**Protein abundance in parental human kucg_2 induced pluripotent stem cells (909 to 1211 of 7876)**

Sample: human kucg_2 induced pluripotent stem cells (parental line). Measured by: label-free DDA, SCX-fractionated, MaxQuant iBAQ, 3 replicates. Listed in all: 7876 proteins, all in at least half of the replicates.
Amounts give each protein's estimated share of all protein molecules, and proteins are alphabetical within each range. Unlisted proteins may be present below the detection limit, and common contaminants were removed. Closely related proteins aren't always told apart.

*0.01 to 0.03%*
Symbol	Description
A0A1W2PNV4	Actin-related protein 2/3 complex subunit 1A
ABCF1	ATP-binding cassette sub-family F member 1
ACO2	Aconitate hydratase, mitochondrial
ACSL3	Fatty acid CoA ligase Acsl3
ACTL6A	Actin-like protein 6A
ACTR1A	Alpha-centractin
ADAR	Double-stranded RNA-specific adenosine deaminase
ADRM1	Proteasomal ubiquitin receptor ADRM1
AFG3L2	Mitochondrial inner membrane m-AAA protease component AFG3L2
AIMP1	Aminoacyl tRNA synthase complex-interacting multifunctional protein 1
ALDH9A1	4-trimethylaminobutyraldehyde dehydrogenase
ALPL	Alkaline phosphatase, tissue-nonspecific isozyme
ANP32B	Acidic leucine-rich nuclear phosphoprotein 32 family member B
ANXA11	Annexin A11
ANXA6	Annexin A6
AP2A1	AP-2 complex subunit alpha-1
AP2S1	AP-2 complex subunit sigma
APEH	Acylamino-acid-releasing enzyme
ARL1	ADP-ribosylation factor-like protein 1
ARL2	ADP-ribosylation factor-like protein 2
ARPC2	Actin-related protein 2/3 complex subunit 2
ARPC5	Actin-related protein 2/3 complex subunit 5
ASS1	Argininosuccinate synthase
ATAD3A	ATPase family AAA domain-containing protein 3A
ATP6V1B2	V-type proton ATPase subunit B, brain isoform
ATP6V1G1	V-type proton ATPase subunit G 1
ATXN10	Ataxin-10
ATXN2L	Ataxin-2-like protein
BASP1	Brain acid soluble protein 1
BCLAF1	Bcl-2-associated transcription factor 1
BOLA2	BolA-like protein 2
BRK1	Protein BRICK1
BUD31	Protein BUD31 homolog
BZW2	eIF5-mimic protein 1
CALB1	Calbindin
CAPN1	Calpain-1 catalytic subunit
CCAR2	Cell cycle and apoptosis regulator protein 2
CCDC47	PAT complex subunit CCDC47
CCNL1	Cyclin-L1
CCS	Copper chaperone for superoxide dismutase
CD9	CD9 antigen
CDC123	Translation initiation factor eIF2 assembly protein
CDC5L	Cell division cycle 5-like protein
CDK2AP1	Cyclin-dependent kinase 2-associated protein 1
CDV3	Protein CDV3 homolog
CHD4	Chromodomain-helicase-DNA-binding protein 4
CHMP1A	Charged multivesicular body protein 1a
CHTOP	Chromatin target of PRMT1 protein
CKAP4	Cytoskeleton-associated protein 4
CKMT1A	Creatine kinase U-type, mitochondrial
CKS1B	Cyclin-dependent kinases regulatory subunit 1
COPA	Coatomer subunit alpha
COPB1	Coatomer subunit beta
COPB2	Coatomer subunit beta'
COPE	Coatomer subunit epsilon
COPG1	Coatomer subunit gamma-1
COPS2	COP9 signalosome complex subunit 2
COPS8	COP9 signalosome complex subunit 8
CORO1B	Coronin-1B
COX7C	Cytochrome c oxidase subunit 7C, mitochondrial
CPNE1	Copine-1
CPSF6	Cleavage and polyadenylation specificity factor subunit 6
CRMP1	Dihydropyrimidinase-related protein 1
CSNK2A1/CSNK2A3	Casein kinase II subunit alpha
CTNNB1	Catenin beta-1
CTNND1	Catenin delta-1
CUL3	Cullin-3
CYB5A	Cytochrome b5
CYB5R3	NADH-cytochrome b5 reductase 3
CYC1	Cytochrome c1, heme protein, mitochondrial
DCTN2	Dynactin subunit 2
DDAH1	N(G),N(G)-dimethylarginine dimethylaminohydrolase 1
DDX19A	ATP-dependent RNA helicase DDX19A
DDX39A	ATP-dependent RNA helicase DDX39A
DDX46	Probable ATP-dependent RNA helicase DDX46
DHFR	Dihydrofolate reductase
DLD	Dihydrolipoyl dehydrogenase, mitochondrial
DLST	Dihydrolipoyllysine-residue succinyltransferase component of 2-oxoglutarate dehydrogenase complex, mitochondrial
DNAJB6	DnaJ homolog subfamily B member 6
DNAJC7	DnaJ homolog subfamily C member 7
DNAJC9	DnaJ homolog subfamily C member 9
DTD1	D-aminoacyl-tRNA deacylase 1
DTNBP1	Dysbindin
DYNLL2	Dynein light chain 2, cytoplasmic
DYNLRB1	Dynein light chain roadblock-type 1
DYNLT1	Dynein light chain Tctex-type 1
ECH1	Delta(3,5)-Delta(2,4)-dienoyl-CoA isomerase, mitochondrial
EIF1B	Eukaryotic translation initiation factor 1b
EIF3H	Eukaryotic translation initiation factor 3 subunit H
EIF4G2	Eukaryotic translation initiation factor 4 gamma 2
EIF5B	Eukaryotic translation initiation factor 5B
EMD	Emerin
ENAH	Protein enabled homolog
EPCAM	Epithelial cell adhesion molecule
EPHX1	Epoxide hydrolase 1
ERLIN2	Erlin-2
ESD	S-formylglutathione hydrolase
ETFB	Electron transfer flavoprotein subunit beta
FAM136A	Protein FAM136A
FAM3C	Protein FAM3C
FARSA	Phenylalanine--tRNA ligase alpha subunit
FARSB	Phenylalanine--tRNA ligase beta subunit
FERMT2	Fermitin family homolog 2
FIS1	Mitochondrial fission 1 protein
FKBP10	Peptidyl-prolyl cis-trans isomerase FKBP10
FKBP8	Peptidyl-prolyl cis-trans isomerase FKBP8
FMC1/LUC7L2	Protein FMC1 homolog
FTL	Ferritin light chain
FXR1	RNA-binding protein FXR1
GCN1	Stalled ribosome sensor GCN1
GDI1	Rab GDP dissociation inhibitor alpha
GET3	ATPase GET3
GGCT	Gamma-glutamylcyclotransferase
GJA1	Gap junction alpha-1 protein
GLG1	Golgi apparatus protein 1
GLUD1/GLUD2	Glutamate dehydrogenase 1, mitochondrial
GNG12	Guanine nucleotide-binding protein G(I)/G(S)/G(O) subunit gamma-12
GNL3	Guanine nucleotide-binding protein-like 3
GNPDA1	Glucosamine-6-phosphate deaminase 1
GPC4	Glypican-4
GPS1	COP9 signalosome complex subunit 1
GPX1	Glutathione peroxidase 1
GPX4	Phospholipid hydroperoxide glutathione peroxidase GPX4
GRB2	Growth factor receptor-bound protein 2
GTF2F2	General transcription factor IIF subunit 2
GTPBP4	GTP-binding protein 4
H0YHG0	DnaJ homolog subfamily C member 14
H3BN98	40S ribosomal protein S15a
HACD3	Very-long-chain (3R)-3-hydroxyacyl-CoA dehydratase 3
HDHD5	Haloacid dehalogenase-like hydrolase domain-containing 5
HEBP1	Heme-binding protein 1
HELLS	Lymphoid-specific helicase
HM13	Signal peptide peptidase
HMGN1	Non-histone chromosomal protein HMG-14
HNRNPUL1	Heterogeneous nuclear ribonucleoprotein U-like protein 1
HNRNPUL2	Heterogeneous nuclear ribonucleoprotein U-like protein 2
HSPBP1	Hsp70-binding protein 1
IDH2	Isocitrate dehydrogenase [NADP], mitochondrial
IPO9	Importin-9
ITGB1	Integrin beta-1
ITPA	Inosine triphosphate pyrophosphatase
JUP	Junction plakoglobin
LAP3	Cytosol aminopeptidase
LLPH	Protein LLP homolog
LONP1	Lon protease homolog, mitochondrial
LRRC47	Leucine-rich repeat-containing protein 47
LSM4	U6 snRNA-associated Sm-like protein LSm4
LSM7	U6 snRNA-associated Sm-like protein LSm7
LUC7L3	Luc7-like protein 3
LYPLA1	Acyl-protein thioesterase 1
MAGED2	Melanoma-associated antigen D2
MAP1LC3B/MAP1LC3B2	Microtubule-associated protein 1 light chain 3 beta
MAP2K1	Dual specificity mitogen-activated protein kinase kinase 1
MCTS1/MCTS2	Malignant T-cell-amplified sequence 1
MFGE8	Lactadherin
MGST3	Glutathione S-transferase 3, mitochondrial
MIX23	Protein MIX23
MPDU1	Mannose-P-dolichol utilization defect 1 protein
MRPL44	Large ribosomal subunit protein mL44
MRPS2	Small ribosomal subunit protein uS2m
MRTO4	mRNA turnover protein 4 homolog
MSMO1	Methylsterol monooxygenase 1
MTCH2	Mitochondrial carrier homolog 2
MTHFD2	Bifunctional methylenetetrahydrofolate dehydrogenase/cyclohydrolase, mitochondrial
MTPN	Myotrophin
MTREX	Exosome RNA helicase MTR4
MYL1	Myosin light chain 1/3, skeletal muscle isoform
NAA10	N-alpha-acetyltransferase 10
NAA50	N-alpha-acetyltransferase 50
NAE1	NEDD8-activating enzyme E1 regulatory subunit
NAMPT	Nicotinamide phosphoribosyltransferase
NDUFAF2	NADH dehydrogenase [ubiquinone] 1 alpha subcomplex assembly factor 2
NDUFB1	NADH dehydrogenase [ubiquinone] 1 beta subcomplex subunit 1
NDUFB10	NADH dehydrogenase [ubiquinone] 1 beta subcomplex subunit 10
NDUFB9	NADH dehydrogenase [ubiquinone] 1 beta subcomplex subunit 9
NDUFS1	NADH-ubiquinone oxidoreductase 75 kDa subunit, mitochondrial
NDUFS5	NADH dehydrogenase [ubiquinone] iron-sulfur protein 5
NDUFS8	NADH dehydrogenase [ubiquinone] iron-sulfur protein 8, mitochondrial
NIFK	MKI67 FHA domain-interacting nucleolar phosphoprotein
NOC2L	Nucleolar complex protein 2 homolog
NOP10	H/ACA ribonucleoprotein complex subunit 3
NOP2	28S rRNA (cytosine(4447)-C(5))-methyltransferase
NSFL1C	NSFL1 cofactor p47
NTPCR	Cancer-related nucleoside-triphosphatase
NUDT11	Diphosphoinositol polyphosphate phosphohydrolase 3-beta
NUP50	Nuclear pore complex protein Nup50
PABPC4	Polyadenylate-binding protein 4
PAFAH1B1	Platelet-activating factor acetylhydrolase IB subunit beta
PAIP2	Polyadenylate-binding protein-interacting protein 2
PAK2	Serine/threonine-protein kinase PAK 2
PAWR	PRKC apoptosis WT1 regulator protein
PCNP	PEST proteolytic signal-containing nuclear protein
PDCD10	Programmed cell death protein 10
PDCD6IP	Programmed cell death 6-interacting protein
PELP1	Proline-, glutamic acid- and leucine-rich protein 1
PEPD	Xaa-Pro dipeptidase
PFDN1	Prefoldin subunit 1
PFDN2	Prefoldin subunit 2
PGLS	6-phosphogluconolactonase
PGM1	Phosphoglucomutase-1
PGRMC2	Membrane-associated progesterone receptor component 2
PLD3	5'-3' exonuclease PLD3
PLIN3	Perilipin-3
POLR2C	DNA-directed RNA polymerase II subunit RPB3
POLR2E	DNA-directed RNA polymerases I, II, and III subunit RPABC1
PPAT	Amidophosphoribosyltransferase
PPID	Peptidyl-prolyl cis-trans isomerase D
PPP2R2A	Serine/threonine-protein phosphatase 2A 55 kDa regulatory subunit B alpha isoform
PRMT5	Protein arginine N-methyltransferase 5
PRRC1	Protein PRRC1
PSMD14	26S proteasome non-ATPase regulatory subunit 14
PSMD5	26S proteasome non-ATPase regulatory subunit 5
PSME2	Proteasome activator complex subunit 2
PTPA	Serine/threonine-protein phosphatase 2A activator
PYCR2	Pyrroline-5-carboxylate reductase 2
QARS1	Glutamine--tRNA ligase
QKI	KH domain-containing RNA-binding protein QKI
RAB14	Ras-related protein Rab-14
RAB18	Ras-related protein Rab-18
RAB34	Ras-related protein Rab-34
RAB8A	Ras-related protein Rab-8A
RAE1	mRNA export factor RAE1
RBM3	RNA-binding protein 3
RBP1	Retinol-binding protein 1
RDH11	Retinol dehydrogenase 11
REXO2	Oligoribonuclease, mitochondrial
RFC2	Replication factor C subunit 2
RFC4	Replication factor C subunit 4
RHEB	GTP-binding protein Rheb
ROMO1	Reactive oxygen species modulator 1
RPA1	Replication protein A 70 kDa DNA-binding subunit
RPF2	Ribosome production factor 2 homolog
RPL7L1	Ribosomal protein uL30-like
RRAS2	Ras-related protein R-Ras2
RRBP1	Ribosome-binding protein 1
RRM1	Ribonucleoside-diphosphate reductase large subunit
RRM2	Ribonucleoside-diphosphate reductase subunit M2
RRP1B	Ribosomal RNA processing protein 1 homolog B
RSU1	Ras suppressor protein 1
S100A10	Protein S100-A10
S100A13	Protein S100-A13
SAFB	Scaffold attachment factor B1
SALL2	Sal-like protein 2
SCOC	Short coiled-coil protein
SELENOH	Selenoprotein H
SEPTIN11	Septin-11
SERF2	Small EDRK-rich factor 2
SF3A2	Splicing factor 3A subunit 2
SF3B2	Splicing factor 3B subunit 2
SH3BGRL3	SH3 domain-binding glutamic acid-rich-like protein 3
SH3GL1	Endophilin-A2
SLC25A24	Mitochondrial adenyl nucleotide antiporter SLC25A24
SLC7A5	Large neutral amino acids transporter small subunit 1
SMAP	Small acidic protein
SMARCE1	SWI/SNF-related matrix-associated actin-dependent regulator of chromatin subfamily E member 1
SMC3	Structural maintenance of chromosomes protein 3
SNRNP40	U5 small nuclear ribonucleoprotein 40 kDa protein
SOD2	Superoxide dismutase [Mn], mitochondrial
SOX2	Transcription factor SOX-2
SRP19	Signal recognition particle 19 kDa protein
SRP54	Signal recognition particle subunit SRP54
SRRT	Serrate RNA effector molecule homolog
SRSF10	Serine/arginine-rich splicing factor 10
SRSF11	Serine/arginine-rich splicing factor 11
SSR1	Translocon-associated protein subunit alpha
TBCB	Tubulin-folding cofactor B
TFAM	Transcription factor A, mitochondrial
TFRC	Transferrin receptor protein 1
THYN1	Thymocyte nuclear protein 1
TIMM50	Mitochondrial import inner membrane translocase subunit TIM50
TM9SF3	Transmembrane 9 superfamily member 3
TMED5	Transmembrane emp24 domain-containing protein 5
TMED9	Transmembrane emp24 domain-containing protein 9
TMEM14C	Transmembrane protein 14C
TMOD3	Tropomodulin-3
TOMM20	Mitochondrial import receptor subunit TOM20 homolog
TPP2	Tripeptidyl-peptidase 2
TPR	Nucleoprotein TPR
TRIR	Telomerase RNA component interacting RNase
TTC1	Tetratricopeptide repeat protein 1
TTLL12	Tubulin--tyrosine ligase-like protein 12
TXNRD1	Thioredoxin reductase 1, cytoplasmic
UBA2	SUMO-activating enzyme subunit 2
UBAP2L	Ubiquitin-associated protein 2-like
UBE2G1	Ubiquitin-conjugating enzyme E2 G1
UBFD1	Ubiquitin domain-containing protein UBFD1
UCHL3	Ubiquitin carboxyl-terminal hydrolase isozyme L3
UMPS	Uridine 5'-monophosphate synthase
USO1	General vesicular transport factor p115
UXS1	UDP-glucuronic acid decarboxylase 1
VAMP8	Vesicle-associated membrane protein 8
VASP	Vasodilator-stimulated phosphoprotein
VBP1	Prefoldin subunit 3
VMA21	Vacuolar ATPase assembly integral membrane protein VMA21
VRK1	Serine/threonine-protein kinase VRK1
VTA1	Vacuolar protein sorting-associated protein VTA1 homolog
WDR12	Ribosome biogenesis protein WDR12
XPO5	Exportin-5
XRN2	5'-3' exoribonuclease 2
YTHDF2	YTH domain-containing family protein 2
YTHDF3	YTH domain-containing family protein 3
ZC3H15	Zinc finger CCCH domain-containing protein 15
ZNF207	BUB3-interacting and GLEBS motif-containing protein ZNF207